Na+-translocating membrane potential-generating system MpsC domain-containing protein (SAOUHSC_00141) in Staphylococcus aureus

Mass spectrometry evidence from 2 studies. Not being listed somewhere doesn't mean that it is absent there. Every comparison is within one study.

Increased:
  Staphylococcus aureus NCTC 8325 cells grown in B medium; sorafenib-resistant isolate (2nd) vs wild type: 2.6-fold (n=4)
  Staphylococcus aureus NCTC 8325 cells grown in B medium; sorafenib-resistant isolate (3rd) vs wild type: 2.7-fold (n=4)

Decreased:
  Staphylococcus aureus USA300 JE2 strains grown in Mueller-Hinton broth; monensin-resistant mutant 3 vs susceptible parent strain: 1.5-fold (n=2)